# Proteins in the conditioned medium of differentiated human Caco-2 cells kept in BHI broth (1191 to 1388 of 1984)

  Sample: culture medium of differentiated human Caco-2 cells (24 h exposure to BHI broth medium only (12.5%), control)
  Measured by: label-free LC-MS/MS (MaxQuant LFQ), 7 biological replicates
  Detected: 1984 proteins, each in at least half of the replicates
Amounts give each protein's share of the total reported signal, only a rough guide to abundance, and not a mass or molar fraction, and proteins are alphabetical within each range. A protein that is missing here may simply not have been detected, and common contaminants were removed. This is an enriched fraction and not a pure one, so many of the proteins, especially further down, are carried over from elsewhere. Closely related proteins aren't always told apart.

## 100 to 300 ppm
  ACAA1  usual location: peroxisome
  AK1  usual location: cytoplasm
  ALDH5A1  usual location: mitochondrion
  ATP5PD  usual location: mitochondrion
  ATP6AP2  usual location: endoplasmic reticulum and lysosome
  BCAT1  usual location: cytoplasm
  BCCIP  usual location: nucleus and cytoplasm
  BTD  usual location: secreted and extracellular space
  BTF3L4
  C11orf54  usual location: nucleus and cytoplasm
  CAPNS1  usual location: cytoplasm and cell membrane
  CCAR1  usual location: cytoplasm and perinuclear region
  CEACAM5  usual location: cell membrane and apical cell membrane
  CHID1  usual location: secreted and lysosome
  CKAP5  usual location: cytoplasm and cytoskeleton
  CLSTN3  usual location: postsynaptic cell membrane and endoplasmic reticulum
  CNN3
  COL12A1  usual location: secreted and extracellular space
  COLGALT1  usual location: endoplasmic reticulum
  CSNK2B  usual location: nucleus
  CSTF1  usual location: nucleus
  CTPS1  usual location: cytoplasm and cytosol
  DDX21  usual location: nucleus and nucleolus
  DENR  usual location: cytoplasm
  DKC1  usual location: nucleus and nucleolus
  DKK1  usual location: secreted
  DNAJA1  usual location: membrane and cytoplasm
  DTYMK
  EIF3K  usual location: nucleus and cytoplasm
  F10  usual location: secreted
  GNA11/GNA14  usual location: cell membrane and cytoplasm
  GNB2  usual location: cytoplasm and perinuclear region
  GPS1  usual location: cytoplasm and nucleus
  GYS1
  HAAO  usual location: cytoplasm and cytosol
  HDLBP  usual location: cytoplasm and nucleus
  HEPH  usual location: basolateral cell membrane
  HGFAC  usual location: secreted
  HINT2  usual location: mitochondrion
  IARS1  usual location: cytoplasm and cytosol
  IMMT  usual location: mitochondrion
  IVD  usual location: mitochondrion
  KLC4  usual location: cytoplasm and cytoskeleton
  KPNA4  usual location: cytoplasm and nucleus
  LAMB3  usual location: secreted and extracellular space
  LAMP2  usual location: lysosome and endosome membrane
  LDLR  usual location: cell membrane and membrane
  MAP4  usual location: cytoplasm and cytoskeleton
  MCM2  usual location: nucleus and chromosome
  MET  usual location: membrane and secreted
  METAP1  usual location: cytoplasm
  MYH14
  NAPA  usual location: cell membrane
  NCBP1  usual location: nucleus and cytoplasm
  NDRG3
  NIBAN2  usual location: cytoplasm and cytosol
  NIPSNAP3A  usual location: cytoplasm and cytosol
  NPM3  usual location: nucleus and nucleolus
  NT5DC1
  NUP205  usual location: nucleus and nuclear pore complex
  OSBP  usual location: cytoplasm and cytosol
  OXSR1  usual location: cytoplasm
  P4HA1  usual location: endoplasmic reticulum
  PCYT2
  PDXDC1
  PGM2  usual location: cytoplasm and cytosol
  PGPEP1  usual location: cytoplasm
  PKP3  usual location: nucleus and cell junction
  PLXNB2  usual location: cell membrane
  PPIL1  usual location: nucleus
  PPP4C  usual location: cytoplasm and nucleus
  PPP5C  usual location: nucleus and cytoplasm
  PPP6C  usual location: mitochondrion and cytoplasm
  PPT2  usual location: lysosome
  PSMD4
  PSMD8
  PSPC1  usual location: nucleus and nucleolus
  PTK7  usual location: membrane and cell junction
  PYCR1  usual location: mitochondrion
  REG4  usual location: secreted
  REXO2  usual location: mitochondrion and cytoplasm
  ROCK2  usual location: cytoplasm and cell membrane
  RPIA
  RPL28  usual location: cytoplasm
  SDCBP2  usual location: cytoplasm and nucleus
  SDF4  usual location: Golgi and cytoplasm
  SEPTIN10  usual location: cytoplasm and cytoskeleton
  SERPINA5  usual location: secreted and extracellular space
  SERPINA6  usual location: secreted
  SNRNP70  usual location: nucleus and nucleoplasm
  SRC  usual location: cell membrane and mitochondrion
  SSRP1  usual location: nucleus and nucleolus
  STAT1  usual location: cytoplasm and nucleus
  SUCLA2  usual location: mitochondrion
  SUMF2  usual location: endoplasmic reticulum
  SURF4  usual location: endoplasmic reticulum and Golgi
  TCOF1  usual location: nucleus and nucleolus
  TPD52
  TPM4/TPM2  usual location: cytoplasm and cytoskeleton
  TXNRD2  usual location: mitochondrion
  UBE2C
  UMPS
  UPF1  usual location: cytoplasm and p-body
  UQCRC2  usual location: mitochondrion
  UROD  usual location: cytoplasm and cytosol
  VAPA  usual location: endoplasmic reticulum and cell membrane
  VARS1
  XPNPEP2  usual location: cell membrane
  XYLB
  YKT6  usual location: cytoplasm and cytosol

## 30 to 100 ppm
  ABHD10  usual location: mitochondrion
  ACOT7  usual location: cytoplasm and cytosol
  ACSL3  usual location: mitochondrion and peroxisome
  ACSL5  usual location: mitochondrion and endoplasmic reticulum
  ACSS2  usual location: cytoplasm and cytosol
  ALDH1B1  usual location: mitochondrion
  ANXA11  usual location: cytoplasm and melanosome
  ARPC5L  usual location: cytoplasm and cytoskeleton
  ATP6V1E1  usual location: apical cell membrane and cytoplasmic vesicle
  BZW1
  CD55  usual location: cell membrane and secreted
  COPS3  usual location: cytoplasm and nucleus
  COX7A2  usual location: mitochondrion
  CRYL1  usual location: cytoplasm
  DARS2  usual location: mitochondrion
  DFFA  usual location: cytoplasm
  DNAJB11  usual location: endoplasmic reticulum
  DUSP3  usual location: nucleus and cytoplasm
  ECH1  usual location: mitochondrion and peroxisome
  EDF1  usual location: cytoplasm and nucleus
  EEA1  usual location: cytoplasm and early endosome membrane
  EIF1AX/EIF1AY  usual location: cytoplasm
  ELOB  usual location: nucleus
  ENPP7  usual location: cell membrane
  FAH
  FKBP11  usual location: membrane
  GALNS  usual location: lysosome
  GALNT2  usual location: Golgi and secreted
  GFM2  usual location: mitochondrion
  GGPS1  usual location: cytoplasm and perinuclear region
  GLA  usual location: lysosome
  GNAI2/GNAI1/GNAO1  usual location: cytoplasm and cytoskeleton
  HMBS  usual location: cytoplasm and cytosol
  HP1BP3  usual location: nucleus and chromosome
  HSD17B2  usual location: endoplasmic reticulum
  IDE  usual location: cytoplasm and cytosol
  IGF2BP2  usual location: nucleus and cytoplasm
  IST1  usual location: cytoplasmic vesicle and cytoplasm
  JPT2  usual location: cytoplasm and nucleus
  LAMTOR3  usual location: late endosome membrane
  LARS1  usual location: cytoplasm
  LIN7C  usual location: cell membrane and basolateral cell membrane
  LIPC  usual location: secreted
  MAN2B1  usual location: lysosome
  MCM6  usual location: nucleus and chromosome
  MOGS  usual location: endoplasmic reticulum
  MYO1B
  NCKAP1  usual location: cell membrane and cell projection
  NIP7  usual location: nucleus and nucleolus
  NIT1  usual location: mitochondrion and cytoplasm
  NLN  usual location: mitochondrion and cytoplasm
  NRAS  usual location: cell membrane and Golgi
  NRBP1  usual location: cytoplasm and cell cortex
  NRCAM  usual location: cell membrane and cell projection
  NUDT9  usual location: mitochondrion
  PAPSS1
  PCBD1  usual location: cytoplasm and nucleus
  PCYT1A/PCYT1B  usual location: cytoplasm and cytosol
  PDAP1
  PLCB3  usual location: cytoplasm and membrane
  PPCS
  PPP1R7  usual location: nucleus
  PPP2R2A
  PSMD10  usual location: cytoplasm and nucleus
  PUF60  usual location: nucleus
  QNG1
  RAB21  usual location: endoplasmic reticulum and Golgi
  RAD50  usual location: nucleus and chromosome
  RBM8A  usual location: nucleus and cytoplasm
  RPS28  usual location: cytoplasm and cytosol
  RUVBL2  usual location: nucleus and nucleoplasm
  SF3B5  usual location: nucleus
  SH3BGRL  usual location: cytoplasm and cytosol
  SNRPA1  usual location: nucleus
  SNX12  usual location: membrane
  SORT1  usual location: Golgi and endosome membrane
  SSR4  usual location: endoplasmic reticulum
  ST6GAL1  usual location: Golgi and secreted
  TAGLN  usual location: cytoplasm
  TCERG1  usual location: nucleus
  TPP2  usual location: cytoplasm and nucleus
  TSFM  usual location: mitochondrion
  TUBB6  usual location: cytoplasm and cytoskeleton
  UBA5  usual location: cytoplasm and nucleus
  VDAC3  usual location: mitochondrion and membrane
  VPS4B  usual location: late endosome membrane
  VTA1  usual location: cytoplasm and endosome membrane
  ZNF207  usual location: nucleus and chromosome